Fam234b, Protein FAM234B in Mus musculus

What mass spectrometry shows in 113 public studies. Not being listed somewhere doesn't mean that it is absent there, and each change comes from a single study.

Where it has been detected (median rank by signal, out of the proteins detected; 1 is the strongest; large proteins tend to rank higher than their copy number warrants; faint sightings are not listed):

* small intestine epithelium: #1400 of 4900 (1 study)
* cortical cultures (Mus musculus with Human alphaherpesvirus 1): #1400 of 4100 (1 study)
* cortical cultures: #1500 of 4200 (1 study)
* cerebrospinal fluid: #1100 of 1900 (1 study)
* forebrain excitatory neurons: #1700 of 4700 (1 study)
* cortex: #2200 of 6700 (1 study)
* pancreatic islets: #2700 of 8400 (3 studies, 2600 to 3300)
* prefrontal cortex: #2200 of 5600 (4 studies, 1500 to 2400)
* cerebral cortex: #2700 of 6800 (7 studies, 1500 to 4400)
* spinal cord stem cell cultures: #3200 of 7700 (1 study)
* thalamus: #3600 of 8800 (1 study)
* hippocampus: #3100 of 6600 (13 studies, middle half 2800 to 3400)
* cortical neurons (Mus musculus with West Nile virus): #2700 of 4800 (1 study)
* frontal cortex: #2600 of 4200 (1 study)
* jejunum: #3500 of 7600 (2 studies, 2500 to 4600)
* retina: #3500 of 7300 (3 studies, 3200 to 4000)
* nucleus accumbens: #3000 of 5400 (1 study)
* hypothalamus: #3500 of 7100 (3 studies, 3400 to 4100)
* hippocampal CA pyramidal cell layer: #2600 of 3800 (1 study)
* hippocampal neurons: #3600 of 7300 (2 studies, 3300 to 4000)
* brain: #3500 of 6600 (19 studies, middle half 3000 to 3800)
* cortical neurons: #3500 of 6500 (4 studies, 2800 to 4200)
* striatum: #3600 of 6700 (4 studies, 3200 to 4300)
* pelvis: #3500 of 6100 (1 study)
* spleen: #4100 of 8300 (2 studies, 4100 to 4200)
* CD8+ T cells: #4000 of 7700 (1 study)
* femur: #3700 of 6200 (1 study)
* dorsal root ganglion: #4400 of 8800 (2 studies, 4100 to 4700)
* Hepa 1-6 cells: #4200 of 7800 (1 study)
* midbrain: #3500 of 5100 (1 study)
* forebrain: #4300 of 7600 (1 study)
* astrocytes: #4100 of 6800 (2 studies, 3600 to 4600)
* cerebellum: #3900 of 6000 (3 studies, 2200 to 4300)
* pancreatic cancer cells: #4200 of 7100 (1 study)
* forearm bone: #4100 of 6400 (1 study)
* MIN6 cells: #4700 of 8300 (1 study)
* small intestine: #4300 of 6900 (1 study)
* B16-F10 cells: #4500 of 7400 (1 study)
* primary neurons: #5100 of 9200 (1 study)
* microglia: #4200 of 6000 (5 studies, 2400 to 6800)
* pancreas: #4700 of 7400 (2 studies, 4200 to 5200)
* IMG microglial cells: #5200 of 7800 (2 studies, 4900 to 5600)
* liver: #5900 of 8600 (5 studies, 4500 to 6700)

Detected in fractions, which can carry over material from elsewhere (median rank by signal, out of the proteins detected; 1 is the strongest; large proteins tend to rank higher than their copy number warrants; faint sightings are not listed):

* B16-F1R2 cells, extracellular vesicles: #260 of 1500 (1 study)
* brain, extracellular vesicles: #470 of 2900 (2 studies, 470 to 480)
* B16-F1 cells, extracellular vesicles: #390 of 1500 (1 study)
* B16-F10 cells, extracellular vesicles: #410 of 1500 (1 study)
* inferior colliculus, synaptosome-enriched P2 fraction: #870 of 4700 (1 study)
* retina, membranes: #870 of 4200 (1 study)

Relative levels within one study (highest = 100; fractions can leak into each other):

* brain 100, liver 25, kidney 17
* dorsal spinal cord 100, dorsal root ganglion 56, paw skin 52
* fractions of 4T1 cells: motile vesicles 100, 2800 g pellet 61, large extracellular vesicles 25, blebbisomes 23, down to small extracellular vesicles 16

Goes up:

* T-cadherin siRNA vs control siRNA, in C2C12 mouse myotubes: 1.5x (n=4)
* CD3/CD28 activation for 24 h vs non-stimulated, empty vector, in primary CD4+ T cells from mice transduced with an empty vector: 1.7x (n=4)
* CD3/CD28 activation for 48 h vs non-stimulated, empty vector, in primary CD4+ T cells from mice transduced with an empty vector: 2.9x (n=4)
* pexidartinib (PLX3397) microglia depletion vs untreated control, in cerebrospinal fluid of 3-month-old C57BL/6J mice: 2.3x (n=9)
* Lsd1 knockout vs wild type, in mouse CCE embryonic stem cells: 1.4x (n=4)
* C26 tumour-bearing cachexia vs PBS control, both vehicle-treated, in liver of adult male CD2F1 mice: quantified only in cachexia vehicle (n=4)
* APP NL-G-F knock-in vs wild type, 12 months old, in CD11b-positive microglia isolated from cerebrum of mice: 3.5x (n=3)
* bafilomycin A1 vs mock, in MutuDC dendritic cell line from mouse: 4x (n=3)

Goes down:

* adenine-induced chronic kidney disease vs control diet, both vehicle-treated, in tibial bone marrow of adult male C57BL/6JCrl mice: 1.6x (n=5)
* wild-type LSD1 rescue vs Lsd1 knockout, in mouse CCE embryonic stem cells: 1.5x (n=4)
* catalytic-mutant LSD1 (A540E/K662A) rescue vs Lsd1 knockout, in mouse CCE embryonic stem cells: 1.4x (n=4)
* LPS (24 h) vs untreated, in wild type cells, in immortalized adult-derived mouse microglial (IMG) cells: 1.9x (n=3)
* Neisseria OMVs (50 µg/mL, 24 h) vs PBS, in mouse macrophages in culture: 4.4x (n=3)
* CpG vs mock, in MutuDC dendritic cell line from mouse: 2.7x (n=3)
* early diplotene vs late pachytene spermatocytes, in sorted male germ cells from mouse testis: 1.6x (n=3)

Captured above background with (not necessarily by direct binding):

* TGOLN BioID pull-down vs luciferase BioID control, in BioID streptavidin pull-downs from cultured mouse cortical neurons: 2.3x (n=3)

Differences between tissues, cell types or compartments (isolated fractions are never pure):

* MoVes vs small EVs, in extracellular vesicles from mouse 4T1 breast cancer cells: 7x higher (n=3)
* MoVes vs large EVs, in extracellular vesicles from mouse 4T1 breast cancer cells: 3.6x higher (n=3)
* dorsal spinal cord vs dorsal root ganglia, in Mus musculus: 1.7x higher (n=6)
* kidney vs brain, in Mus musculus: 6.1x lower (n=2)
* liver vs brain, in Mus musculus: 4x lower (n=2)

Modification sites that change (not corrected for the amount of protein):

* S30 and/or S33 phosphorylation (Q8BYI8): 72 h of epiblast-like cell induction vs untreated, in mouse embryonic stem cells (E14TG2a) differentiated towards epiblast-like cells: 1.8x lower (n=4)